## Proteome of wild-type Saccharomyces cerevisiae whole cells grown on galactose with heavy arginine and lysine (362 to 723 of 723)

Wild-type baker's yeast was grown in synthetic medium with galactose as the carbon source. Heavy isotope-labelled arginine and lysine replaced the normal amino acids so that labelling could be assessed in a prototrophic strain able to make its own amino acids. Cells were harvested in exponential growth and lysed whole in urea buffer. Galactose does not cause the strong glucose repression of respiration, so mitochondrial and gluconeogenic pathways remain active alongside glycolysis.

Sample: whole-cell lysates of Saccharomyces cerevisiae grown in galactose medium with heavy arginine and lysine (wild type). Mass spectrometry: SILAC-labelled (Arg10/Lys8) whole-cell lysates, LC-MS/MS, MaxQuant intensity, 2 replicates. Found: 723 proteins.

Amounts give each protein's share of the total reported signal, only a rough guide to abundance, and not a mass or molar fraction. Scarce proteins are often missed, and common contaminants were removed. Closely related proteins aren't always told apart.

| rank | symbol | accession | share (ppm) | found in |
| --- | --- | --- | --- | --- |
| 362 | HIS4 | P00815 | 270 | 2/2 |
| 363 | SCS2 | P40075 | 270 | 2/2 |
| 364 | CAR2 | P07991 | 270 | 2/2 |
| 365 | NTF2 | P33331 | 260 | 2/2 |
| 366 | YPT1 | P01123 | 260 | 2/2 |
| 367 | SRP1 | Q02821 | 260 | 2/2 |
| 368 | RVS161 | P25343 | 250 | 2/2 |
| 369 | CLC1 | P17891 | 250 | 2/2 |
| 370 | ATP14 | Q12349 | 250 | 2/2 |
| 371 | SCP160 | P06105 | 240 | 2/2 |
| 372 | IMD2/IMD1 | P38697 | 240 | 2/2 |
| 373 | YPT7 | P32939 | 240 | 2/2 |
| 374 | CCT2 | P39076 | 240 | 2/2 |
| 375 | GGC1 | P38988 | 240 | 2/2 |
| 376 | PTC2 | P39966 | 230 | 2/2 |
| 377 | SUP45 | P12385 | 230 | 2/2 |
| 378 | MSC1 | Q03104 | 230 | 2/2 |
| 379 | CYT1 | P07143 | 230 | 2/2 |
| 380 | SAM1 | P10659 | 230 | 2/2 |
| 381 | UBR2 | Q07963 | 230 | 1/2 |
| 382 | YHR020W | P38708 | 230 | 2/2 |
| 383 | NSR1 | P27476 | 230 | 2/2 |
| 384 | ATP18 | P81450 | 230 | 2/2 |
| 385 | ALD5 | P40047 | 220 | 2/2 |
| 386 | SMT3 | Q12306 | 220 | 2/2 |
| 387 | SUI2 | P20459 | 220 | 2/2 |
| 388 | SDH4 | P37298 | 220 | 2/2 |
| 389 | YPR043W | YPR043W | 220 | 2/2 |
| 390 | NOP7 | P53261 | 210 | 2/2 |
| 391 | ARO2 | P28777 | 210 | 2/2 |
| 392 | MAM33 | P40513 | 210 | 2/2 |
| 393 | PRE10 | P21242 | 210 | 2/2 |
| 394 | RPS0B/RPS0A | P46654 | 210 | 1/2 |
| 395 | CPR1 | P14832 | 210 | 2/2 |
| 396 | OYE2 | Q03558 | 210 | 2/2 |
| 397 | CDC33 | P07260 | 210 | 2/2 |
| 398 | MIC10 | Q96VH5 | 210 | 2/2 |
| 399 | PHB2 | P50085 | 200 | 2/2 |
| 400 | SEC21 | P32074 | 200 | 2/2 |
| 401 | PRO2 | P54885 | 200 | 2/2 |
| 402 | THR1 | P17423 | 200 | 2/2 |
| 403 | YNL015W | YNL015W | 200 | 2/2 |
| 404 | CCT6 | P39079 | 200 | 2/2 |
| 405 | HHO1 | P53551 | 190 | 2/2 |
| 406 | FRS1 | P15624 | 190 | 2/2 |
| 407 | YMR31 | P19955 | 190 | 2/2 |
| 408 | YHM2 | Q04013 | 190 | 2/2 |
| 409 | ADE1 | P27616 | 190 | 2/2 |
| 410 | DBP5 | P20449 | 180 | 2/2 |
| 411 | YPR1 | Q12458 | 180 | 1/2 |
| 412 | HSP10 | P38910 | 180 | 1/2 |
| 413 | VMA5 | P31412 | 180 | 2/2 |
| 414 | SPS4 | P09937 | 180 | 1/2 |
| 415 | SPE3 | Q12074 | 180 | 2/2 |
| 416 | SSH1 | P38353 | 180 | 2/2 |
| 417 | EMI2 | Q04409 | 180 | 2/2 |
| 418 | GAR1 | P28007 | 170 | 2/2 |
| 419 | HSP150/PIR1 | P32478 | 170 | 2/2 |
| 420 | PRE8 | P23639 | 170 | 2/2 |
| 421 | GRE3 | P38715 | 170 | 2/2 |
| 422 | GTT1 | P40582 | 170 | 2/2 |
| 423 | APE3 | P37302 | 170 | 2/2 |
| 424 | YRB1 | P41920 | 170 | 2/2 |
| 425 | PGM2 | P37012 | 170 | 2/2 |
| 426 | SIS1 | P25294 | 170 | 2/2 |
| 427 | PST2 | Q12335 | 170 | 1/2 |
| 428 | TPM1 | P17536 | 170 | 2/2 |
| 429 | NEW1 | Q08972 | 160 | 2/2 |
| 430 | RPS14A/RPS14B | P06367 | 160 | 1/2 |
| 431 | FUR1 | P18562 | 160 | 2/2 |
| 432 | CPR3 | P25719 | 160 | 2/2 |
| 433 | SEC61 | P32915 | 160 | 2/2 |
| 434 | DNM1 | P54861 | 160 | 2/2 |
| 435 | ARP3 | P47117 | 160 | 2/2 |
| 436 | RPT4 | P53549 | 160 | 1/2 |
| 437 | YAT2 | P40017 | 160 | 1/2 |
| 438 | TIF35 | Q04067 | 160 | 2/2 |
| 439 | ZWF1 | P11412 | 150 | 2/2 |
| 440 | CCP1 | P00431 | 150 | 2/2 |
| 441 | YOR182C | YOR182C | 150 | 2/2 |
| 442 | EHT1 | P38295 | 150 | 2/2 |
| 443 | APA1 | P16550 | 150 | 2/2 |
| 444 | TPS1 | Q00764 | 150 | 2/2 |
| 445 | GCD11 | P32481 | 150 | 2/2 |
| 446 | POT1 | P27796 | 150 | 2/2 |
| 447 | ERG13 | P54839 | 140 | 1/2 |
| 448 | YAT1 | P80235 | 140 | 2/2 |
| 449 | DYS1 | P38791 | 140 | 2/2 |
| 450 | NIP1 | P32497 | 140 | 2/2 |
| 451 | RPA190 | P10964 | 140 | 1/2 |
| 452 | HTS1 | P07263 | 140 | 2/2 |
| 453 | CDC10 | P25342 | 140 | 2/2 |
| 454 | SPT16 | P32558 | 140 | 2/2 |
| 455 | ADE6 | P38972 | 140 | 2/2 |
| 456 | ADE17 | P38009 | 140 | 2/2 |
| 457 | RPN6 | Q12377 | 140 | 2/2 |
| 458 | HYR1 | P40581 | 130 | 2/2 |
| 459 | LYS4 | P49367 | 130 | 2/2 |
| 460 | ACP1 | P32463 | 130 | 2/2 |
| 461 | MIS1 | P09440 | 130 | 1/2 |
| 462 | HIS7 | P33734 | 120 | 2/2 |
| 463 | ODC1 | Q03028 | 120 | 1/2 |
| 464 | SER1 | P33330 | 120 | 2/2 |
| 465 | HSP31 | Q04432 | 120 | 2/2 |
| 466 | GLN1 | P32288 | 120 | 2/2 |
| 467 | PRE4 | P30657 | 120 | 2/2 |
| 468 | FUN12 | P39730 | 120 | 2/2 |
| 469 | GLT1 | Q12680 | 120 | 1/2 |
| 470 | OPI3 | P05375 | 120 | 2/2 |
| 471 | ALO1 | P54783 | 120 | 2/2 |
| 472 | ABF2 | Q02486 | 120 | 1/2 |
| 473 | ADE16 | P54113 | 120 | 2/2 |
| 474 | MBF1 | O14467 | 110 | 2/2 |
| 475 | SRP54 | P20424 | 110 | 1/2 |
| 476 | TIM11 | P81449 | 110 | 1/2 |
| 477 | NCP1 | P16603 | 110 | 1/2 |
| 478 | TIF34 | P40217 | 110 | 2/2 |
| 479 | TYS1 | P36421 | 110 | 2/2 |
| 480 | SUI3 | P09064 | 110 | 2/2 |
| 481 | RPT3 | P33298 | 110 | 1/2 |
| 482 | UBP6 | P43593 | 110 | 2/2 |
| 483 | SPT5 | P27692 | 110 | 1/2 |
| 484 | SSD1 | P24276 | 100 | 2/2 |
| 485 | PRC1 | P00729 | 100 | 1/2 |
| 486 | RAS2 | P01120 | 100 | 1/2 |
| 487 | SNZ2/SNZ3 | P53824 | 100 | 2/2 |
| 488 | RPL37A | P49166 | 100 | 2/2 |
| 489 | SAC1 | P32368 | 100 | 2/2 |
| 490 | GDI1 | P39958 | 99 | 2/2 |
| 491 | SEC4 | P07560 | 98 | 1/2 |
| 492 | DHH1 | P39517 | 98 | 2/2 |
| 493 | TIF4631 | P39935 | 98 | 2/2 |
| 494 | ADE57 | P07244 | 98 | 1/2 |
| 495 | SAR1 | P20606 | 97 | 1/2 |
| 496 | HAS1 | Q03532 | 97 | 1/2 |
| 497 | LYS20 | P48570 | 96 | 1/2 |
| 498 | ILV1 | P00927 | 96 | 2/2 |
| 499 | COX13 | P32799 | 95 | 1/2 |
| 500 | RPS29A | P41057 | 95 | 1/2 |
| 501 | VMA13 | P41807 | 94 | 2/2 |
| 502 | ETR1 | P38071 | 94 | 1/2 |
| 503 | FSH1 | P38777 | 93 | 1/2 |
| 504 | HSP26 | P15992 | 93 | 2/2 |
| 505 | QNS1 | P38795 | 93 | 2/2 |
| 506 | SEC13 | Q04491 | 93 | 1/2 |
| 507 | TIF5 | P38431 | 92 | 1/2 |
| 508 | SEC26 | P41810 | 90 | 2/2 |
| 509 | SRO9 | P25567 | 90 | 2/2 |
| 510 | RPS29B | P41058 | 89 | 1/2 |
| 511 | PRP43 | P53131 | 89 | 2/2 |
| 512 | TCP1 | P12612 | 88 | 2/2 |
| 513 | GLC3 | P32775 | 88 | 1/2 |
| 514 | SFA1 | P32771 | 88 | 2/2 |
| 515 | RHO1 | P06780 | 87 | 2/2 |
| 516 | VMA10 | P48836 | 87 | 2/2 |
| 517 | TMA20 | P89886 | 87 | 2/2 |
| 518 | ATG17 | Q06410 | 86 | 1/2 |
| 519 | RPS7B | P48164 | 86 | 1/2 |
| 520 | PRT1 | P06103 | 85 | 1/2 |
| 521 | RPN13 | O13563 | 85 | 1/2 |
| 522 | ARC15 | P40518 | 85 | 2/2 |
| 523 | NUG1 | P40010 | 83 | 2/2 |
| 524 | RPL36A | P05745 | 83 | 1/2 |
| 525 | APT1 | P49435 | 79 | 1/2 |
| 526 | STI1 | P15705 | 78 | 1/2 |
| 527 | LYS2 | P07702 | 78 | 2/2 |
| 528 | HEM3 | P28789 | 78 | 2/2 |
| 529 | LAP2 | Q10740 | 77 | 1/2 |
| 530 | YJR085C | P47131 | 77 | 2/2 |
| 531 | PDH1 | Q12428 | 77 | 1/2 |
| 532 | GFA1 | P14742 | 76 | 1/2 |
| 533 | YNL162W | YNL162W | 75 | 2/2 |
| 534 | FAA4 | P47912 | 73 | 1/2 |
| 535 | GPH1 | P06738 | 73 | 1/2 |
| 536 | PRE6 | P40303 | 72 | 1/2 |
| 537 | SLC1 | P33333 | 72 | 1/2 |
| 538 | TOM22 | P49334 | 71 | 1/2 |
| 539 | SDS23 | P53172 | 69 | 1/2 |
| 540 | NGL2 | Q03264 | 68 | 1/2 |
| 541 | PUP2 | P32379 | 67 | 1/2 |
| 542 | TIF11 | P38912 | 67 | 1/2 |
| 543 | RPN1 | P38764 | 66 | 2/2 |
| 544 | EDE1 | P34216 | 65 | 2/2 |
| 545 | MRT4 | P33201 | 65 | 1/2 |
| 546 | FPR3 | P38911 | 65 | 2/2 |
| 547 | NOG1 | Q02892 | 64 | 1/2 |
| 548 | YSP2/LAM4 | Q06681 | 64 | 1/2 |
| 549 | RVB1 | Q03940 | 64 | 1/2 |
| 550 | SRP21 | P32342 | 64 | 2/2 |
| 551 | SBP1 | P10080 | 64 | 1/2 |
| 552 | HEK2 | P38199 | 63 | 1/2 |
| 553 | NFU1 | P32860 | 63 | 2/2 |
| 554 | GPT2 | P36148 | 63 | 1/2 |
| 555 | YKT6 | P36015 | 62 | 2/2 |
| 556 | KAP95 | Q06142 | 62 | 2/2 |
| 557 | MAP2 | P38174 | 62 | 1/2 |
| 558 | YML131W | Q03102 | 61 | 2/2 |
| 559 | REE1 | P40893 | 61 | 1/2 |
| 560 | HOM3 | P10869 | 60 | 1/2 |
| 561 | YER156C | P40093 | 60 | 2/2 |
| 562 | SEC23 | P15303 | 59 | 1/2 |
| 563 | BCH1 | Q05029 | 59 | 2/2 |
| 564 | RPC40 | P07703 | 59 | 2/2 |
| 565 | RPN11 | P43588 | 59 | 1/2 |
| 566 | TPM2 | P40414 | 59 | 1/2 |
| 567 | GUK1 | P15454 | 59 | 1/2 |
| 568 | CDC11 | P32458 | 58 | 1/2 |
| 569 | YRA1 | Q12159 | 58 | 1/2 |
| 570 | PCS60 | P38137 | 58 | 1/2 |
| 571 | SWP1 | Q02795 | 58 | 1/2 |
| 572 | RIB5 | P38145 | 57 | 1/2 |
| 573 | SXM1 | Q04175 | 57 | 2/2 |
| 574 | CDC12 | P32468 | 57 | 2/2 |
| 575 | GSY2 | P27472 | 57 | 1/2 |
| 576 | TMA17 | Q12513 | 57 | 1/2 |
| 577 | YKR018C | P36114 | 56 | 1/2 |
| 578 | SPO71 | Q03868 | 56 | 1/2 |
| 579 | DSK2 | P48510 | 56 | 1/2 |
| 580 | CIR2 | Q08822 | 55 | 1/2 |
| 581 | ERV46 | P39727 | 55 | 1/2 |
| 582 | RPT6 | Q01939 | 55 | 1/2 |
| 583 | HXT5 | P38695 | 55 | 1/2 |
| 584 | CMK1 | P27466 | 55 | 1/2 |
| 585 | ADE2 | P21264 | 53 | 2/2 |
| 586 | CKA2 | P19454 | 53 | 1/2 |
| 587 | RTC3 | P38804 | 52 | 1/2 |
| 588 | TIF3 | P34167 | 52 | 1/2 |
| 589 | FET3 | P38993 | 51 | 1/2 |
| 590 | SEC14 | P24280 | 50 | 1/2 |
| 591 | PAN1 | P32521 | 49 | 2/2 |
| 592 | LSM6 | Q06406 | 49 | 1/2 |
| 593 | YML079W | Q03629 | 49 | 1/2 |
| 594 | GCN1 | P33892 | 48 | 1/2 |
| 595 | IRC24 | P40580 | 48 | 1/2 |
| 596 | RPN8 | Q08723 | 48 | 1/2 |
| 597 | DID2 | P69771 | 48 | 1/2 |
| 598 | ADE12 | P80210 | 48 | 1/2 |
| 599 | SRP72 | P38688 | 48 | 1/2 |
| 600 | BOS1 | P25385 | 47 | 1/2 |
| 601 | YBT1 | P32386 | 47 | 1/2 |
| 602 | LSM4 | P40070 | 47 | 1/2 |
| 603 | MIC60 | P36112 | 46 | 1/2 |
| 604 | ARO9 | P38840 | 46 | 1/2 |
| 605 | GLN4 | P13188 | 45 | 1/2 |
| 606 | HSP42 | Q12329 | 45 | 2/2 |
| 607 | MES1 | P00958 | 45 | 1/2 |
| 608 | AIM41 | Q12032 | 45 | 1/2 |
| 609 | LSM5 | P40089 | 44 | 1/2 |
| 610 | ARC18 | Q05933 | 44 | 1/2 |
| 611 | TCB3 | Q03640 | 43 | 2/2 |
| 612 | LIA1 | P47120 | 43 | 2/2 |
| 613 | USA1 | Q03714 | 43 | 1/2 |
| 614 | PEX19 | Q07418 | 41 | 2/2 |
| 615 | AYR1 | P40471 | 40 | 2/2 |
| 616 | GRE2 | Q12068 | 40 | 2/2 |
| 617 | YMR226C | Q05016 | 40 | 1/2 |
| 618 | SDS24 | P38314 | 39 | 1/2 |
| 619 | BCP1 | Q06338 | 39 | 1/2 |
| 620 | VPS74 | Q06385 | 39 | 1/2 |
| 621 | TIM9 | O74700 | 37 | 1/2 |
| 622 | CCT5 | P40413 | 37 | 1/2 |
| 623 | RKI1 | Q12189 | 36 | 1/2 |
| 624 | NUP2 | P32499 | 36 | 1/2 |
| 625 | FCY1 | Q12178 | 34 | 1/2 |
| 626 | POB3 | Q04636 | 34 | 2/2 |
| 627 | YCK2 | P23292 | 33 | 1/2 |
| 628 | LAP3 | Q01532 | 33 | 1/2 |
| 629 | DCS2 | Q12123 | 32 | 1/2 |
| 630 | RPG1 | P38249 | 31 | 1/2 |
| 631 | PSE1 | P32337 | 31 | 1/2 |
| 632 | RPN12 | P32496 | 31 | 1/2 |
| 633 | SNF4 | P12904 | 30 | 1/2 |
| 634 | QCR10 | P37299 | 30 | 1/2 |
| 635 | RET2 | P43621 | 30 | 1/2 |
| 636 | RPT5 | P33297 | 29 | 1/2 |
| 637 | SPF1 | P39986 | 28 | 1/2 |
| 638 | TPD3 | P31383 | 28 | 1/2 |
| 639 | MAS1 | P10507 | 28 | 1/2 |
| 640 | RPT1 | P33299 | 27 | 1/2 |
| 641 | URA5 | P13298 | 27 | 2/2 |
| 642 | UBC1 | P21734 | 27 | 1/2 |
| 643 | WRS1 | Q12109 | 27 | 1/2 |
| 644 | NAS2 | P40555 | 26 | 1/2 |
| 645 | RFS1 | P38234 | 26 | 1/2 |
| 646 | PMT2 | P31382 | 25 | 1/2 |
| 647 | FKS1 | P38631 | 24 | 1/2 |
| 648 | TMA7 | Q3E764 | 24 | 1/2 |
| 649 | NUP192 | P47054 | 23 | 2/2 |
| 650 | HGH1 | P48362 | 23 | 1/2 |
| 651 | SNF7 | P39929 | 23 | 1/2 |
| 652 | BNA5 | Q05979 | 23 | 1/2 |
| 653 | GLY1 | P37303 | 23 | 1/2 |
| 654 | SSB1 | P11484 | 23 | 1/2 |
| 655 | RNR1/RNR3 | P21524 | 23 | 1/2 |
| 656 | END3 | P39013 | 23 | 2/2 |
| 657 | DBP3 | P20447 | 23 | 1/2 |
| 658 | RPN2 | P32565 | 22 | 1/2 |
| 659 | LSB3 | P43603 | 22 | 1/2 |
| 660 | IFA38 | P38286 | 21 | 2/2 |
| 661 | NHP6B | P11633 | 20 | 1/2 |
| 662 | MRS6 | P32864 | 20 | 1/2 |
| 663 | STF1 | P01098 | 19 | 1/2 |
| 664 | DCS1 | Q06151 | 19 | 1/2 |
| 665 | RCF2 | P53721 | 18 | 1/2 |
| 666 | RPN5 | Q12250 | 18 | 1/2 |
| 667 | GLC8 | P41818 | 18 | 1/2 |
| 668 | YKE2 | P52553 | 16 | 1/2 |
| 669 | YPR114W | Q06107 | 16 | 2/2 |
| 670 | NUP49 | Q02199 | 15 | 1/2 |
| 671 | SEC24 | P40482 | 15 | 1/2 |
| 672 | NQM1 | P53228 | 14 | 2/2 |
| 673 | LYS1 | P38998 | 14 | 1/2 |
| 674 | SUP35 | P05453 | 13 | 1/2 |
| 675 | HPT1 | Q04178 | 13 | 1/2 |
| 676 | RTS1 | P38903 | 13 | 1/2 |
| 677 | SCD6 | P45978 | 12 | 1/2 |
| 678 | SUR2 | P38992 | 12 | 2/2 |
| 679 | NOP10 | Q6Q547 | 12 | 1/2 |
| 680 | NOT3 | P06102 | 12 | 1/2 |
| 681 | EMC1 | P25574 | 11 | 1/2 |
| 682 | SIN3 | P22579 | 11 | 1/2 |
| 683 | CRN1 | Q06440 | 11 | 1/2 |
| 684 | BBC1 | P47068 | 11 | 1/2 |
| 685 | AOS1 | Q06624 | 10 | 1/2 |
| 686 | MVD1 | P32377 | 9.8 | 1/2 |
| 687 | IKI3 | Q06706 | 8.9 | 1/2 |
| 688 | TSC13 | Q99190 | 8.9 | 1/2 |
| 689 | SLA2 | P33338 | 8.8 | 1/2 |
| 690 | RPA135 | P22138 | 7.7 | 1/2 |
| 691 | GAD1 | Q04792 | 7.6 | 1/2 |
| 692 | GCN3 | P14741 | 7.6 | 1/2 |
| 693 | EFM5 | P53200 | 7.5 | 1/2 |
| 694 | RPN10 | P38886 | 7.5 | 2/2 |
| 695 | MSN5 | P52918 | 6.3 | 2/2 |
| 696 | VMA8 | P32610 | 6 | 1/2 |
| 697 | GPG1 | P53130 | 5.4 | 1/2 |
| 698 | EMP47 | P43555 | 5.2 | 1/2 |
| 699 | PET10 | P36139 | 4.9 | 1/2 |
| 700 | PIM1 | P36775 | 4.8 | 1/2 |
| 701 | SPC19 | Q03954 | 4.4 | 1/2 |
| 702 | RDL2 | Q08742 | 3.9 | 1/2 |
| 703 | HRP1 | Q99383 | 3.8 | 1/2 |
| 704 | NPT1 | P39683 | 3.6 | 1/2 |
| 705 | RRP5 | Q05022 | 3.4 | 1/2 |
| 706 | HBT1 | Q07653 | 3.2 | 1/2 |
| 707 | RSP5 | P39940 | 3 | 1/2 |
| 708 | SEC7 | P11075 | 3 | 1/2 |
| 709 | ENT2 | Q05785 | 3 | 1/2 |
| 710 | YBR085C-A | O43137 | 2.6 | 1/2 |
| 711 | DAK1 | P54838 | 1.8 | 1/2 |
| 712 | NOC2 | P39744 | 1.7 | 1/2 |
| 713 | MTR4 | P47047 | 1.7 | 1/2 |
| 714 | TIM50 | Q02776 | 1.6 | 1/2 |
| 715 | MGE1 | P38523 | 1.5 | 1/2 |
| 716 | FOL2 | P51601 | 1.5 | 1/2 |
| 717 | PBP1 | P53297 | 1.5 | 1/2 |
| 718 | YIF1 | P53845 | 1.1 | 1/2 |
| 719 | OLE1 | P21147 | 1 | 1/2 |
| 720 | NOP4 | P37838 | 1 | 1/2 |
| 721 | MIA40 | P36046 | 0.84 | 1/2 |
| 722 | PTK2 | P47116 | 0.31 | 1/2 |
| 723 | TPK1/TPK2/TPK3 | P06244 | 0.24 | 1/2 |